DYNC1H1 (Cytoplasmic dynein 1 heavy chain 1), Homo sapiens (entries 1 to 288 of 1444)

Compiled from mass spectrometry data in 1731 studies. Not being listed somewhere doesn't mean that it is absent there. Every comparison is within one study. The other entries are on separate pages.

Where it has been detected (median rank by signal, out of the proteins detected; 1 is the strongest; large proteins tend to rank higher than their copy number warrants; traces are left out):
- iPSC-derived neural cells: #1 of 8300 (1 study)
- iPSC-derived neuronal cells: #1 of 7600 (1 study)
- GSC456 glioblastoma stem cells: #1 of 7000 (1 study)
- SaOS-2 cells: #1 of 7000 (1 study)
- premotor cortex: #1 of 3700 (1 study)
- osteosarcoma cells: #2 of 7100 (1 study)
- urothelial tumoroids: #2 of 3800 (1 study)
- cervical squamous cell carcinoma cells: #3 of 6300 (1 study)
- testis: #3 of 5700 (1 study)
- stem cell-derived cerebral organoids: #3 of 5600 (1 study)
- MCF7 and T47D cells: #4 of 7400 (1 study)
- embryoid bodies: #5 of 7200 (1 study)
- THP-1 macrophages (Homo sapiens with Vaccinia virus): #5 of 7200 (1 study)
- HFFF2 cells (Homo sapiens with Human betaherpesvirus 5): #5 of 6800 (1 study)
- ovarian clear cell carcinoma cells: #5 of 6100 (1 study)
- urothelial tumor cells: #4 of 3700 (1 study)
- MDA-MB-231-LM2 cells: #5 of 5600 (1 study)
- OCI-Ly1 cells: #6 of 7900 (1 study)
- internal thoracic artery endothelial cells: #4 of 3000 (1 study)
- TEX cells: #6 of 6800 (1 study)
- fibroblasts (Homo sapiens with human cytomegalovirus): #6 of 6600 (1 study)
- NALM-6 cells: #7 of 8100 (1 study)
- RD cells (Homo sapiens with Enterovirus A71): #4 of 2600 (1 study)
- Ewing sarcoma xenograft tumors (Homo sapiens with Mus musculus): #6 of 5600 (1 study)
- renal proximal tubular epithelial cells: #7 of 7500 (1 study)
- renal proximal tubular epithelial cells (Homo sapiens with BK polyomavirus): #7 of 7500 (1 study)
- LM2 cells: #7 of 7400 (1 study)
- HFFF-TERT fibroblasts (Homo sapiens with Vaccinia virus): #7 of 6900 (2 studies, 5 to 9)
- HFFF-TERT fibroblasts: #7 of 6900 (2 studies, 5 to 9)
- cortical organoids: #6 of 4800 (5 studies, 1 to 69)
- 1BR3-hTERT cells: #8 of 7400 (1 study)
- NCI-H1568 cells: #8 of 7200 (1 study)
- giant cell tumor of bone cells: #8 of 7000 (1 study)
- bladder cancer cell lines: #7 of 4900 (1 study)
- HFFF-TERT fibroblasts (Homo sapiens with Human betaherpesvirus 5): #8 of 7000 (2 studies, 8 to 9)
- differentiated neural progenitor cells: #8 of 5900 (1 study)
- MRC-5 cells (Homo sapiens with Simian adenovirus Y25 with Severe acute respiratory syndrome coronavirus 2): #8 of 5900 (1 study)
- HFFF-TERT fibroblasts (Homo sapiens with human cytomegalovirus): #8 of 5800 (1 study)
- naive pluripotent stem cells: #7 of 4300 (1 study)
- MEL202 R625G-DEG cells: #10 of 7900 (1 study)
- A549 cells (Homo sapiens with Simian adenovirus Y25 with Severe acute respiratory syndrome coronavirus 2): #9 of 6400 (1 study)
- mesangial cells: #10 of 6800 (1 study)
- A673 cells: #10 of 5900 (2 studies, 5 to 14)
- OKF6/TERT1 cells: #8 of 4100 (1 study)
- fibroblasts (Homo sapiens with Murine respirovirus): #11 of 7300 (1 study)
- CHME3 cells: #8 of 3800 (1 study)
- osteoblasts: #11 of 7100 (1 study)
- pancreatic neuroendocrine neoplasm: #11 of 7000 (1 study)
- D283 Med cells: #13 of 9600 (1 study)
- A549-hACE2 cells (Homo sapiens with Severe acute respiratory syndrome coronavirus 2): #11 of 6700 (1 study)
- A549-hACE2 cells: #11 of 6700 (1 study)
- K029A cells: #11 of 6600 (1 study)
- urothelial cells (Homo sapiens with BK polyomavirus): #12 of 7500 (1 study)
- urothelial cells: #12 of 7500 (1 study)
- COR-L24 cells: #13 of 8500 (1 study)
- myospheres: #7 of 2500 (1 study)
- retinal pigment epithelium: #12 of 7100 (1 study)
- 1321N1 cells: #15 of 11000 (1 study)
- T2 cells: #10 of 4700 (1 study)
- RC-K8 cells: #13 of 7800 (1 study)
- Patu-T cells: #8 of 2800 (1 study)
- HFFF2 cells: #13 of 6700 (1 study)
- TIG-3 cells: #13 of 6700 (1 study)
- oocytes: #7 of 1900 (1 study)
- HLE-B3 cells: #11 of 4600 (1 study)
- C-28/I2 cells: #10 of 3800 (1 study)
- SNU-C5 cells (Homo sapiens with Escherichia coli): #16 of 9100 (1 study)
- Tig120 fibroblasts: #10 of 3500 (1 study)
- KM12L4a cells: #13 of 5600 (1 study)
- NCI-H929 cells: #16 of 8500 (1 study)
- SNU-C5 cells: #16 of 8000 (1 study)
- JJN-3 cells: #17 of 8400 (1 study)
- kidney tubular epithelial cells: #18 of 9200 (1 study)
- low-grade serous ovarian cancer cells: #11 of 3400 (1 study)
- BT-549 cells: #15 of 5900 (4 studies, 6 to 660)
- SW480 and SW620 cells: #12 of 3700 (1 study)
- MDA-MB-468 cells: #15 of 5600 (5 studies, 4 to 94)
- iPSC-derived astrocytes (Homo sapiens with JC polyomavirus): #18 of 7600 (1 study)
- KBM-7 cells: #18 of 7500 (1 study)
- iPS cells: #12 of 3400 (5 studies, 8 to 560)
- SNU-423 cells: #17 of 6600 (1 study)
- pericytes: #17 of 6500 (1 study)
- pleura: #16 of 5500 (1 study)
- SW1990 cells: #19 of 7000 (1 study)
- mammary epithelial and breast cancer cell lines: #15 of 4300 (1 study)
- LNCaP-abl cells: #10 of 1900 (1 study)
- Hs 578T cells: #18 of 5600 (2 studies, 15 to 21)
- A549 cells (Homo sapiens with Human adenovirus C serotype 5): #18 of 5600 (1 study)
- liver sinusoidal endothelial cells: #20 of 6800 (1 study)
- HCCLM3 cells: #19 of 5800 (1 study)
- SW1710 cells: #13 of 2500 (1 study)
- cancer cell lines: #22 of 6900 (2 studies, 9 to 35)
- iris: #14 of 2800 (1 study)
- lymphoblastoid cells: #16 of 3600 (2 studies, 4 to 28)
- pluripotent stem cell-derived neurons: #17 of 4100 (1 study)
- GP2d cells: #21 of 6200 (1 study)
- Hep3B2.1-7 cells: #22 of 6600 (1 study)
- HaCaT cells (Homo sapiens with Human alphaherpesvirus 1): #21 of 5800 (1 study)
- RERF-LC-KJ cells: #16 of 3300 (1 study)
- HFE145 cells: #14 of 2400 (1 study)
- CA1 region of hippocampus: #21 of 5300 (1 study)
- placenta barrier model: #25 of 7000 (1 study)
- synovial membrane: #25 of 7000 (1 study)
- iPSC-derived retinal pigment epithelium: #27 of 7600 (1 study)
- perirhinal cortex: #22 of 4900 (1 study)
- kidney tubulointerstitium: #26 of 6800 (1 study)
- entorhinal cortex: #22 of 4800 (1 study)
- hippocampal graft (Homo sapiens with Mus musculus): #28 of 7600 (1 study)
- NCI-H838 cells: #18 of 3100 (1 study)
- tumor: #26 of 6200 (1 study)
- lentoid bodies: #31 of 8700 (1 study)
- 293T cells (Homo sapiens with Severe acute respiratory syndrome coronavirus 2): #29 of 7600 (1 study)
- Huh7 cells (Homo sapiens with MERS coronavirus): #28 of 6900 (1 study)
- WM239A cells: #29 of 7200 (1 study)
- GAMG cells: #29 of 7000 (2 studies, 16 to 42)
- midbrain organoids: #23 of 4400 (2 studies, 11 to 35)
- UM-UC-3 cells: #22 of 4100 (2 studies, 4 to 41)
- Huh7 cells (Homo sapiens with SARS coronavirus): #29 of 6500 (1 study)
- DKFZ-BT40 cells: #28 of 5600 (1 study)
- U1 cells (Homo sapiens with Human immunodeficiency virus 1): #30 of 6400 (1 study)
- LS180 cells: #39 of 11000 (1 study)
- WaGa cells (Homo sapiens with Merkel cell polyomavirus): #25 of 4200 (1 study)
- fibroblasts (Homo sapiens with Human betaherpesvirus 5): #33 of 6900 (1 study)
- MKL-1 cells (Homo sapiens with Merkel cell polyomavirus): #25 of 3900 (1 study)
- hepatic stellate cells: #33 of 6400 (1 study)
- UPMD2 cells: #24 of 3200 (1 study)
- organotypic epidermis: #35 of 6700 (1 study)
- MOLT-4 cells: #32 of 5600 (2 studies, 19 to 45)
- hepatic progenitor cells: #25 of 3400 (1 study)
- SUIT-2.028 cells: #18 of 1700 (1 study)
- TT cells: #39 of 8100 (1 study)
- NCM460 cells: #16 of 1300 (1 study)
- astrocytes (Homo sapiens with Severe acute respiratory syndrome coronavirus 2): #33 of 5600 (1 study)
- stem cell-derived cardiomyocyte aggregates: #28 of 4000 (1 study)
- valve interstitial cells: #39 of 7600 (1 study)
- cultured cancer cells: #41 of 8300 (1 study)
- SGBS preadipocytes: #23 of 2600 (1 study)
- HFF cells infected with parasites (Toxoplasma gondii with Homo sapiens): #29 of 4000 (1 study)
- pericytes (Homo sapiens with Human immunodeficiency virus 1 with Severe acute respiratory syndrome coronavirus 2): #37 of 6500 (1 study)
- pancreatic duct-like organoids: #35 of 5200 (2 studies, 32 to 38)
- HFF-1 cells (Homo sapiens with Human betaherpesvirus 5): #35 of 5100 (1 study)
- AC16 cells (Homo sapiens with Severe acute respiratory syndrome coronavirus 2): #33 of 4400 (1 study)
- craniopharyngioma: #30 of 3600 (1 study)
- hepatocyte-like cells: #29 of 3300 (1 study)
- bone marrow-derived mesenchymal stromal cells: #13 of 650 (1 study)
- PeTa cells: #31 of 3700 (1 study)
- mitral valve: #28 of 3000 (1 study)
- DKFZ-BT66 cells: #39 of 5700 (1 study)
- LS1034 cells: #46 of 7900 (1 study)
- SKOV3-IP1 cells: #42 of 6300 (1 study)
- medulloblastoma: #48 of 7700 (2 studies, 22 to 73)
- UPMM2 cells: #30 of 3000 (1 study)
- U-87 MG cells: #40 of 5200 (4 studies, 25 to 220)
- 92-1 cells: #30 of 2900 (1 study)
- bone marrow mesenchymal stem cells: #35 of 4000 (3 studies, 6 to 650)
- pericytes (Homo sapiens with Severe acute respiratory syndrome coronavirus 2): #46 of 6500 (1 study)
- BxPC-3 cells: #33 of 3300 (3 studies, 33 to 87)
- meibomian gland carcinoma cells: #35 of 3800 (1 study)
- 293T cells: #42 of 5400 (2 studies, 31 to 53)
- ABC-1 cells: #34 of 3300 (1 study)
- Caco-2 cells (Homo sapiens with Severe acute respiratory syndrome coronavirus 2): #42 of 5100 (4 studies, 10 to 93)
- OECM-1 cells: #49 of 6700 (1 study)
- brain microvascular endothelial cells: #42 of 4900 (5 studies, 29 to 310)
- iPSC-derived cardioids: #41 of 4600 (1 study)
- glomerulus: #26 of 1800 (5 studies, 4 to 270)
- PC-3 cells: #44 of 5200 (11 studies, middle half 22 to 330)
- iPSC-derived myoblasts: #47 of 5700 (1 study)
- HK-2 cells (Homo sapiens with Severe acute respiratory syndrome coronavirus 2): #42 of 4300 (1 study)
- astrocytes (Homo sapiens with Human immunodeficiency virus 1 with Severe acute respiratory syndrome coronavirus 2): #48 of 5600 (1 study)
- SK-N-SH cells (Homo sapiens with Severe acute respiratory syndrome coronavirus 2): #44 of 4600 (1 study)
- SK-MEL-28 cells: #54 of 7000 (2 studies, 20 to 88)
- BJ-5ta cells: #52 of 6400 (1 study)
- UPMM3 cells: #37 of 3200 (1 study)
- SF188 cells: #35 of 2800 (1 study)
- luminal progenitor cells: #51 of 5800 (1 study)
- dermal lymphatic endothelial cells: #46 of 4600 (1 study)
- intestinal epithelial cell monolayers: #50 of 5500 (1 study)
- WI-38 cells: #34 of 2500 (1 study)
- SCaBER cells: #50 of 5400 (1 study)
- SU.86.86 cells: #61 of 7900 (1 study)
- SET-2 cells: #53 of 5900 (1 study)
- RKO cells: #50 of 5200 (9 studies, middle half 35 to 80)
- paraganglioma: #41 of 3500 (1 study)
- LNCaP AI cells: #58 of 6700 (1 study)
- N/TERT keratinocytes: #49 of 4700 (1 study)
- KMS-34 cells: #49 of 4700 (1 study)
- metastatic tumor: #33 of 2100 (1 study)
- astrocytes: #46 of 4000 (3 studies, 26 to 280)
- LM3 cells: #54 of 5300 (1 study)
- iPSC-derived cardiac cells: #62 of 6800 (1 study)
- ovarian carcinoma: #50 of 4400 (1 study)
- Panc 10.05 cells: #56 of 5500 (1 study)
- MRC-5 cells: #45 of 3500 (3 studies, 9 to 99)
- small airway: #39 of 2600 (1 study)
- SK-N-BE(2) cells (Homo sapiens with Human alphaherpesvirus 3): #57 of 5600 (1 study)
- honeycomb cyst airway: #46 of 3500 (1 study)
- acute myeloid leukemia cells: #51 of 4300 (1 study)
- glioblastoma tumor: #44 of 3100 (1 study)
- Ewing sarcoma cells: #68 of 7300 (1 study)
- epithelium overlying fibroblastic foci: #40 of 2500 (1 study)
- foreskin fibroblasts: #44 of 3000 (3 studies, 12 to 300)
- hTERT RPE-1 cells: #68 of 7100 (3 studies, 6 to 290)
- KYSE-270 cells: #74 of 8300 (1 study)
- enteroids: #66 of 6300 (1 study)
- ovarian tumor: #72 of 7300 (3 studies, 62 to 620)
- PNT1A cells: #62 of 5300 (1 study)
- A-498 cells: #62 of 5300 (2 studies, 13 to 110)
- tumor pericytes: #64 of 5600 (1 study)
- Expi293F cells: #50 of 3400 (1 study)
- hippocampus: #56 of 4100 (4 studies, 19 to 210)
- BJ fibroblasts: #43 of 2500 (1 study)
- KG-1 cells: #68 of 6000 (1 study)
- medulloblastoma tumor: #80 of 8300 (1 study)
- bone marrow stromal stem cells: #54 of 3700 (1 study)
- RS4;11 cells: #68 of 5800 (1 study)
- CD4+CCR6+ T cells: #63 of 5000 (1 study)
- A549 cells (Homo sapiens with Severe acute respiratory syndrome coronavirus 2): #57 of 4100 (4 studies, 17 to 440)
- mesenchymal stem cells: #62 of 4800 (4 studies, 6 to 350)
- bronchial epithelial cells (Homo sapiens with Severe acute respiratory syndrome-related coronavirus): #66 of 5400 (1 study)
- A549 cells (Homo sapiens with Influenza A virus): #76 of 7100 (4 studies, 41 to 380)
- A549 cells (Homo sapiens with Influenza B virus): #67 of 5300 (1 study)
- A1847 cells: #61 of 4400 (1 study)
- NCH82 cells: #47 of 2600 (1 study)
- dental pulp stem cells: #61 of 4400 (1 study)
- bronchial epithelial cells (Homo sapiens with Severe acute respiratory syndrome coronavirus 2): #68 of 5400 (1 study)
- ML-2 cells: #72 of 5800 (1 study)
- JeKo-1 cells: #71 of 5500 (1 study)
- iPSC-derived podocytes: #56 of 3400 (1 study)
- MDA-MB-231 cells: #62 of 4100 (40 studies, middle half 16 to 300)
- HPNE cells: #68 of 4900 (1 study)
- podocytes: #50 of 2700 (2 studies, 48 to 52)
- H4 cells: #70 of 5100 (1 study)
- H9 embryonic stem cells: #68 of 4600 (1 study)
- breast cell lines: #49 of 2300 (1 study)
- pancreatic β-like cell spheroids: #50 of 2400 (1 study)
- neural stem cell spheroids: #53 of 2600 (1 study)
- EOL-1 cells: #79 of 5900 (1 study)
- nasal epithelium ALI culture (Homo sapiens with Severe acute respiratory syndrome coronavirus 2): #68 of 4300 (1 study)
- nasal epithelium ALI culture: #68 of 4300 (1 study)
- trophectoderm stem cells: #57 of 3000 (1 study)
- KG-1a cells: #81 of 6000 (1 study)
- MM6 cells: #81 of 5900 (1 study)
- HepAD38 cells: #70 of 4400 (1 study)
- meningioma: #42 of 1600 (2 studies, 36 to 49)
- myoblasts: #55 of 2700 (2 studies, 44 to 66)
- triple-negative breast cancer cells: #51 of 2300 (1 study)
- Burkitt lymphoma tumor: #75 of 4900 (1 study)
- H4 neuroglioma cells: #64 of 3500 (1 study)
- MIA PaCa-2 cells: #78 of 5100 (13 studies, middle half 58 to 430)
- myoblasts (Homo sapiens with Zika virus): #63 of 3300 (1 study)
- HBEC3-KT cells: #75 of 4600 (1 study)
- SCC13 cells: #73 of 4400 (1 study)
- cortical neurons: #52 of 2200 (1 study)
- SiHa cells (Homo sapiens with Human papillomavirus type 16): #71 of 3900 (1 study)
- MKN45 cells: #56 of 2400 (1 study)
- low-grade serous ovarian carcinoma cell lines: #84 of 5500 (1 study)
- WPMY-1 cells: #63 of 3100 (1 study)
- 451Lu cells: #72 of 4000 (1 study)
- CD34+ hematopoietic stem/progenitor cells: #96 of 7000 (1 study)
- PEER cells: #67 of 3400 (1 study)
- ME-1 cells: #89 of 5800 (1 study)
- gastric cancer cell lines: #100 of 7500 (1 study)
- PC-3 and PC-3M cells: #61 of 2600 (1 study)
- A549-ACE2 cells: #90 of 5700 (3 studies, 3 to 520)
- ReN-derived astrocytes: #58 of 2300 (1 study)
- VM-Cub-1 cells: #59 of 2400 (1 study)
- HPAC cells: #60 of 2400 (3 studies, 27 to 85)
- prefrontal cortex: #50 of 1600 (3 studies, 11 to 620)
- coronary artery smooth muscle cells: #74 of 3600 (2 studies, 74 to 75)
- U251 cells: #92 of 5400 (3 studies, 36 to 460)
- NT2-D1 cells: #87 of 4800 (1 study)
- proximal tubular epithelial cells: #100 of 6400 (1 study)
- HSMM-C3 cells: #81 of 4100 (1 study)
- H1792 cells: #68 of 2900 (1 study)
- WM-266-4 cells: #63 of 2500 (1 study)
- A549-ACE2 cells (Homo sapiens with Severe acute respiratory syndrome coronavirus 2): #96 of 5700 (3 studies, 5 to 530)
- induced neurons: #98 of 5900 (5 studies, 14 to 130)
- umbilical artery: #29 of 500 (1 study)
- Mono-Mac-6 cells: #100 of 6000 (1 study)
- RMG-1 cells: #66 of 2500 (1 study)
- HUVEC-CS cells: #100 of 5900 (1 study)
- iPSC-derived cortical neurons: #100 of 5500 (2 studies, 4 to 200)
- UMRC-2 cells: #66 of 2400 (1 study)
- UT-7 cells: #100 of 5900 (1 study)
- Kasumi-1 cells: #93 of 4500 (3 studies, 24 to 140)
- U2OS cells: #96 of 4800 (20 studies, middle half 30 to 480)
- HCA2 fibroblasts: #62 of 2000 (1 study)
- NCI-H1650 cells: #81 of 3300 (1 study)